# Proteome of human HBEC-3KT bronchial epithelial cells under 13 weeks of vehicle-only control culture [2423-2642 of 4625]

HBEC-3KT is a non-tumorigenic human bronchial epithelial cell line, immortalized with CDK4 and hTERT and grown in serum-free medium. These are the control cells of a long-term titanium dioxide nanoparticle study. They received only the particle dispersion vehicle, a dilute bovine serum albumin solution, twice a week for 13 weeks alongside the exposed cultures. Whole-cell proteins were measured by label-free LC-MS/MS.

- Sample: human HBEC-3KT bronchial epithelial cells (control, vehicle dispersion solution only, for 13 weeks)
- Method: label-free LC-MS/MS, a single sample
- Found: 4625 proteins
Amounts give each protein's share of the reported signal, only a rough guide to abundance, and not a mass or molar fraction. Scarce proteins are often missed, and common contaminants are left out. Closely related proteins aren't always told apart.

2423. LMO7 (LIM domain only protein 7)	20 ppm
2424. PPP4R2 (Serine/threonine-protein phosphatase 4 regulatory subunit 2)	20 ppm
2425. SYNE2 (Nesprin-2)	20 ppm
2426. EIF1AD (Probable RNA-binding protein EIF1AD)	20 ppm
2427. ATAD5 (ATPase family AAA domain-containing protein 5)	20 ppm
2428. SHROOM2 (Protein Shroom2)	20 ppm
2429. DCXR (L-xylulose reductase)	20 ppm
2430. RIF1 (Telomere-associated protein RIF1)	20 ppm
2431. HOOK3 (Protein Hook homolog 3)	20 ppm
2432. TK1 (Thymidine kinase, cytosolic)	20 ppm
2433. PDIA5 (Protein disulfide-isomerase A5)	20 ppm
2434. IFITM3/IFITM1/IFITM2 (Interferon-induced transmembrane protein 3)	20 ppm
2435. MACROH2A2 (Core histone macro-H2A.2)	20 ppm
2436. SCYL1 (N-terminal kinase-like protein)	20 ppm
2437. HMGCL (Hydroxymethylglutaryl-CoA lyase, mitochondrial)	20 ppm
2438. CSNK1D (Casein kinase I isoform delta)	20 ppm
2439. BIRC6 (Dual E2 ubiquitin-conjugating enzyme/E3 ubiquitin-protein ligase BIRC6)	20 ppm
2440. DNAJC11 (DnaJ homolog subfamily C member 11)	20 ppm
2441. SDC4 (Syndecan-4)	20 ppm
2442. SNAP23 (Synaptosomal-associated protein 23)	20 ppm
2443. GOPC (Golgi-associated PDZ and coiled-coil motif-containing protein)	20 ppm
2444. IK (Protein Red)	20 ppm
2445. UBE2G2 (Ubiquitin-conjugating enzyme E2 G2)	20 ppm
2446. TMF1 (TATA element modulatory factor)	20 ppm
2447. YME1L1 (ATP-dependent zinc metalloprotease YME1L1)	20 ppm
2448. WDR46 (WD repeat-containing protein 46)	20 ppm
2449. RAB22A (Ras-related protein Rab-22A)	20 ppm
2450. UBE2A (Ubiquitin-conjugating enzyme E2 A)	20 ppm
2451. ZBTB14 (Zinc finger and BTB domain-containing protein 14)	20 ppm
2452. BABAM1 (BRISC and BRCA1-A complex member 1)	20 ppm
2453. FNTA (Protein farnesyltransferase/geranylgeranyltransferase type-1 subunit alpha)	20 ppm
2454. GTF2F2 (General transcription factor IIF subunit 2)	20 ppm
2455. XPC (DNA repair protein complementing XP-C cells)	20 ppm
2456. POLR2L (DNA-directed RNA polymerases I, II, and III subunit RPABC5)	20 ppm
2457. LRRC8A (Volume-regulated anion channel subunit LRRC8A)	20 ppm
2458. CDC73 (Parafibromin)	20 ppm
2459. RIOK2 (Serine/threonine-protein kinase RIO2)	20 ppm
2460. FPGS (Folylpolyglutamate synthase, mitochondrial)	20 ppm
2461. SPC24 (Kinetochore protein Spc24)	20 ppm
2462. OSBPL8 (Oxysterol-binding protein-related protein 8)	20 ppm
2463. NDUFS5 (NADH dehydrogenase [ubiquinone] iron-sulfur protein 5)	20 ppm
2464. NOC3L (Nucleolar complex protein 3 homolog)	19 ppm
2465. EIF4A2 (Eukaryotic initiation factor 4A-II)	19 ppm
2466. MDN1 (Midasin)	19 ppm
2467. AATF (Protein AATF)	19 ppm
2468. ATP6V1D (V-type proton ATPase subunit D)	19 ppm
2469. POLR2C (DNA-directed RNA polymerase II subunit RPB3)	19 ppm
2470. MAP7 (Ensconsin)	19 ppm
2471. MALT1 (Mucosa-associated lymphoid tissue lymphoma translocation protein 1)	19 ppm
2472. PPFIA1 (Liprin-alpha-1)	19 ppm
2473. CYB5A (Cytochrome b5)	19 ppm
2474. PRPSAP1 (Phosphoribosyl pyrophosphate synthase-associated protein 1)	19 ppm
2475. CWF19L1 (CWF19-like protein 1)	19 ppm
2476. PTPN2 (Tyrosine-protein phosphatase non-receptor type 2)	19 ppm
2477. KYAT3 (Kynurenine--oxoglutarate transaminase 3)	19 ppm
2478. SCYL2 (SCY1-like protein 2)	19 ppm
2479. MRPL27 (Large ribosomal subunit protein bL27m)	19 ppm
2480. ERAP1 (Endoplasmic reticulum aminopeptidase 1)	19 ppm
2481. ABHD10 (Palmitoyl-protein thioesterase ABHD10, mitochondrial)	19 ppm
2482. PLPBP (Pyridoxal phosphate homeostasis protein)	19 ppm
2483. TMCO1 (Calcium load-activated calcium channel)	19 ppm
2484. SUMO1 (Small ubiquitin-related modifier 1)	19 ppm
2485. OVCA2 (Esterase OVCA2)	19 ppm
2486. EXOSC3 (Exosome complex component RRP40)	19 ppm
2487. SMCHD1 (Structural maintenance of chromosomes flexible hinge domain-containing protein 1)	19 ppm
2488. MTOR (Serine/threonine-protein kinase mTOR)	19 ppm
2489. PTRH2 (Peptidyl-tRNA hydrolase 2, mitochondrial)	19 ppm
2490. RHOT2 (Mitochondrial Rho GTPase 2)	19 ppm
2491. DHFR (Dihydrofolate reductase)	19 ppm
2492. RNF114 (E3 ubiquitin-protein ligase RNF114)	19 ppm
2493. NCBP2 (Nuclear cap-binding protein subunit 2)	19 ppm
2494. DCTN3 (Dynactin subunit 3)	19 ppm
2495. MOB1A/MOB1B (MOB kinase activator 1A)	19 ppm
2496. RIDA (2-iminobutanoate/2-iminopropanoate deaminase)	19 ppm
2497. TBC1D2 (TBC1 domain family member 2A)	19 ppm
2498. GPX8 (Probable glutathione peroxidase 8)	19 ppm
2499. LBR (Delta(14)-sterol reductase LBR)	19 ppm
2500. SEC11A (Signal peptidase complex catalytic subunit SEC11A)	19 ppm
2501. LIG1 (DNA ligase 1)	19 ppm
2502. TRIP13 (Pachytene checkpoint protein 2 homolog)	19 ppm
2503. CPT2 (Carnitine O-palmitoyltransferase 2, mitochondrial)	19 ppm
2504. MRPL19 (Large ribosomal subunit protein bL19m)	19 ppm
2505. FASTKD5 (FAST kinase domain-containing protein 5, mitochondrial)	19 ppm
2506. CHMP4A (Charged multivesicular body protein 4A)	19 ppm
2507. SF3B5 (Splicing factor 3B subunit 5)	19 ppm
2508. UBA5 (Ubiquitin-like modifier-activating enzyme 5)	19 ppm
2509. TNPO3 (Transportin-3)	19 ppm
2510. RBM10 (RNA-binding protein 10)	19 ppm
2511. EXOSC6 (Exosome complex component MTR3)	19 ppm
2512. CERS2 (Ceramide synthase 2)	19 ppm
2513. SVIL (Supervillin)	19 ppm
2514. ATG3 (Ubiquitin-like-conjugating enzyme ATG3)	19 ppm
2515. TRIR (Telomerase RNA component interacting RNase)	19 ppm
2516. IKBKG (NF-kappa-B essential modulator)	19 ppm
2517. APOO (MICOS complex subunit MIC26)	18 ppm
2518. VCPIP1 (Deubiquitinating protein VCPIP1)	18 ppm
2519. HPCAL1 (Hippocalcin-like protein 1)	18 ppm
2520. VAT1L (Synaptic vesicle membrane protein VAT-1 homolog-like)	18 ppm
2521. RAB5A (Ras-related protein Rab-5A)	18 ppm
2522. VPS45 (Vacuolar protein sorting-associated protein 45)	18 ppm
2523. ABAT (4-aminobutyrate aminotransferase, mitochondrial)	18 ppm
2524. TRMT1L (tRNA (guanine(27)-N(2))-dimethyltransferase)	18 ppm
2525. TXN2 (Thioredoxin, mitochondrial)	18 ppm
2526. ISOC2 (Isochorismatase domain-containing protein 2)	18 ppm
2527. STAT6 (Signal transducer and activator of transcription 6)	18 ppm
2528. SMARCE1 (SWI/SNF-related matrix-associated actin-dependent regulator of chromatin subfamily E member 1)	18 ppm
2529. SNAP29 (Synaptosomal-associated protein 29)	18 ppm
2530. PPP1CC (Serine/threonine-protein phosphatase PP1-gamma catalytic subunit)	18 ppm
2531. RB1 (Retinoblastoma-associated protein)	18 ppm
2532. RASAL2 (Ras GTPase-activating protein nGAP)	18 ppm
2533. RCL1 (RNA 3'-terminal phosphate cyclase-like protein)	18 ppm
2534. KGD4 (Alpha-ketoglutarate dehydrogenase component 4)	18 ppm
2535. RPAP3 (RNA polymerase II-associated protein 3)	18 ppm
2536. ERCC6L (DNA excision repair protein ERCC-6-like)	18 ppm
2537. SEC24A (Protein transport protein Sec24A)	18 ppm
2538. ASCC1 (Activating signal cointegrator 1 complex subunit 1)	18 ppm
2539. CDO1 (Cysteine dioxygenase type 1)	18 ppm
2540. PEX19 (Peroxisomal biogenesis factor 19)	18 ppm
2541. NIF3L1 (NIF3-like protein 1)	18 ppm
2542. BCR (Breakpoint cluster region protein)	18 ppm
2543. TMED5 (Transmembrane emp24 domain-containing protein 5)	18 ppm
2544. HMBS (Porphobilinogen deaminase)	18 ppm
2545. ANGPTL4 (Angiopoietin-related protein 4)	18 ppm
2546. NFU1 (NFU1 iron-sulfur cluster scaffold homolog, mitochondrial)	18 ppm
2547. PRORP (Mitochondrial ribonuclease P catalytic subunit)	18 ppm
2548. SAMHD1 (Deoxynucleoside triphosphate triphosphohydrolase SAMHD1)	18 ppm
2549. PRPSAP2 (Phosphoribosyl pyrophosphate synthase-associated protein 2)	18 ppm
2550. ABHD16A (Phosphatidylserine lipase ABHD16A)	18 ppm
2551. CHCHD4 (Mitochondrial intermembrane space import and assembly protein 40)	18 ppm
2552. RSU1 (Ras suppressor protein 1)	18 ppm
2553. PAK4 (Serine/threonine-protein kinase PAK 4)	18 ppm
2554. AFAP1L2 (Actin filament-associated protein 1-like 2)	18 ppm
2555. FRMD8 (FERM domain-containing protein 8)	18 ppm
2556. WDR74 (WD repeat-containing protein 74)	18 ppm
2557. CPPED1 (Serine/threonine-protein phosphatase CPPED1)	18 ppm
2558. LIPA (Lysosomal acid lipase/cholesteryl ester hydrolase)	18 ppm
2559. GOSR1 (Golgi SNAP receptor complex member 1)	18 ppm
2560. SPTLC2 (Serine palmitoyltransferase 2)	18 ppm
2561. JAG1 (Protein jagged-1)	18 ppm
2562. ARAP1 (Arf-GAP with Rho-GAP domain, ANK repeat and PH domain-containing protein 1)	18 ppm
2563. IER3IP1 (Immediate early response 3-interacting protein 1)	18 ppm
2564. PMVK (Phosphomevalonate kinase)	18 ppm
2565. ATP6V0A1 (V-type proton ATPase 116 kDa subunit a 1)	18 ppm
2566. NDUFA2 (NADH dehydrogenase [ubiquinone] 1 alpha subcomplex subunit 2)	18 ppm
2567. AVEN (Cell death regulator Aven)	18 ppm
2568. PRXL2A (Peroxiredoxin-like 2A)	18 ppm
2569. IL1A (Interleukin-1 alpha)	18 ppm
2570. PDS5B (Sister chromatid cohesion protein PDS5 homolog B)	18 ppm
2571. AGPAT5 (1-acyl-sn-glycerol-3-phosphate acyltransferase epsilon)	18 ppm
2572. MRPL9 (Large ribosomal subunit protein bL9m)	17 ppm
2573. PWP1 (Periodic tryptophan protein 1 homolog)	17 ppm
2574. SPATS2 (Spermatogenesis-associated serine-rich protein 2)	17 ppm
2575. EXOC7 (Exocyst complex component 7)	17 ppm
2576. GEMIN4 (Gem-associated protein 4)	17 ppm
2577. LRRK1 (Leucine-rich repeat serine/threonine-protein kinase 1)	17 ppm
2578. GTF3C4 (General transcription factor 3C polypeptide 4)	17 ppm
2579. SETD3 (Actin-histidine N-methyltransferase)	17 ppm
2580. HAGH (Hydroxyacylglutathione hydrolase, mitochondrial)	17 ppm
2581. TOMM20 (Mitochondrial import receptor subunit TOM20 homolog)	17 ppm
2582. DNAJC10 (DnaJ homolog subfamily C member 10)	17 ppm
2583. UTP4 (U3 small nucleolar RNA-associated protein 4 homolog)	17 ppm
2584. ARL2 (ADP-ribosylation factor-like protein 2)	17 ppm
2585. CSRP2 (Cysteine and glycine-rich protein 2)	17 ppm
2586. PPIL3 (Peptidyl-prolyl cis-trans isomerase-like 3)	17 ppm
2587. STRN (Striatin)	17 ppm
2588. WDR11 (WD repeat-containing protein 11)	17 ppm
2589. LLGL1 (Lethal(2) giant larvae protein homolog 1)	17 ppm
2590. ATP6V1C1 (V-type proton ATPase subunit C 1)	17 ppm
2591. SZRD1 (SUZ RNA-binding domain-containing)	17 ppm
2592. RAP1A (Ras-related protein Rap-1A)	17 ppm
2593. PDCL3 (Phosducin-like protein 3)	17 ppm
2594. CWC27 (Spliceosome-associated protein CWC27 homolog)	17 ppm
2595. GSDMD (Gasdermin-D)	17 ppm
2596. PQBP1 (Polyglutamine-binding protein 1)	17 ppm
2597. CTPS2 (CTP synthase 2)	17 ppm
2598. EXOSC1 (Exosome complex component CSL4)	17 ppm
2599. LCMT1 (Leucine carboxyl methyltransferase 1)	17 ppm
2600. CCDC22 (Coiled-coil domain-containing protein 22)	17 ppm
2601. RRP15 (RRP15-like protein)	17 ppm
2602. WTAP (Pre-mRNA-splicing regulator WTAP)	17 ppm
2603. ST14 (Suppressor of tumorigenicity 14 protein)	17 ppm
2604. FLOT2 (Flotillin-2)	17 ppm
2605. PSPH (Phosphoserine phosphatase)	17 ppm
2606. WDR75 (WD repeat-containing protein 75)	17 ppm
2607. MAGOHB (Protein mago nashi homolog 2)	17 ppm
2608. CLMN (Calmin)	17 ppm
2609. GNL1 (Guanine nucleotide-binding protein-like 1)	17 ppm
2610. SOX15 (Transcription factor SOX-15)	17 ppm
2611. CDK2 (Cyclin-dependent kinase 2)	17 ppm
2612. EXOC4 (Exocyst complex component 4)	17 ppm
2613. MMAB (Corrinoid adenosyltransferase MMAB)	17 ppm
2614. LZTFL1 (Leucine zipper transcription factor-like protein 1)	17 ppm
2615. RAB4A (Ras-related protein Rab-4A)	17 ppm
2616. TTI1 (TELO2-interacting protein 1 homolog)	17 ppm
2617. DNAJB6 (DnaJ homolog subfamily B member 6)	17 ppm
2618. THUMPD3 (tRNA (guanine(6)-N(2))-methyltransferase THUMP3)	17 ppm
2619. DDX10 (Probable ATP-dependent RNA helicase DDX10)	17 ppm
2620. CWC15 (Spliceosome-associated protein CWC15 homolog)	17 ppm
2621. NOP9 (Nucleolar protein 9)	17 ppm
2622. STX12 (Syntaxin-12)	17 ppm
2623. UBE2R2 (Ubiquitin-conjugating enzyme E2 R2)	17 ppm
2624. CCDC25 (Coiled-coil domain-containing protein 25)	17 ppm
2625. STRN3 (Striatin-3)	17 ppm
2626. RPS6KA3 (Ribosomal protein S6 kinase alpha-3)	17 ppm
2627. TOM1 (Target of Myb1 membrane trafficking protein)	17 ppm
2628. MRPL46 (Large ribosomal subunit protein mL46)	17 ppm
2629. UACA (Uveal autoantigen with coiled-coil domains and ankyrin repeats)	17 ppm
2630. GBA1 (Lysosomal acid glucosylceramidase)	16 ppm
2631. CLIP2 (CAP-Gly domain-containing linker protein 2)	16 ppm
2632. NDC1 (Nucleoporin NDC1)	16 ppm
2633. NHSL3 (NHS-like protein 3)	16 ppm
2634. XRN1 (5'-3' exoribonuclease 1)	16 ppm
2635. POLD2 (DNA polymerase delta subunit 2)	16 ppm
2636. RBM26 (RNA-binding protein 26)	16 ppm
2637. QRICH1 (Transcriptional regulator QRICH1)	16 ppm
2638. LAMTOR2 (Ragulator complex protein LAMTOR2)	16 ppm
2639. SMAP1 (Stromal membrane-associated protein 1)	16 ppm
2640. MRPS34 (Small ribosomal subunit protein mS34)	16 ppm
2641. RABEP1 (Rab GTPase-binding effector protein 1)	16 ppm
2642. PPP1R8 (Nuclear inhibitor of protein phosphatase 1)	16 ppm